## PP_3637 – Sulfonate ABC transporter, ATP-binding protein, Pseudomonas putida

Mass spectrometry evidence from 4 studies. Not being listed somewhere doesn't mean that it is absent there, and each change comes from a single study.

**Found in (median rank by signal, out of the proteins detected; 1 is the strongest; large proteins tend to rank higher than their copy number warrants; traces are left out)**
* cultured cells	#2100 of 3200 (2 studies, 1500 to 2600)

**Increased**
* 30 mM NaF vs no NaF in PP_3125 deletion, in Pseudomonas putida KT2440 cells in early exponential growth: 4.7x (n=3)
* 0.2 mM NaF vs no NaF in crcB deletion, in Pseudomonas putida KT2440 cells in early exponential growth: 3.7x (n=3)
* 50 uM PQQ vs DMSO, start-phase culture, in Pseudomonas putida KT2440 cells: 1.6x (n=4)

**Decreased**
* 24 h vs 8 h in deepwell plates, in Pseudomonas putida KT2440 engineered strain 2595: quantified only in deepwell 8 h (n=3)
* 24 h vs 8 h in tubes, in Pseudomonas putida KT2440 engineered strain 2595: 5.5x (n=3)
* 48 h vs 8 h in tubes, in Pseudomonas putida KT2440 engineered strain 2595: quantified only in tube 8 h (n=3)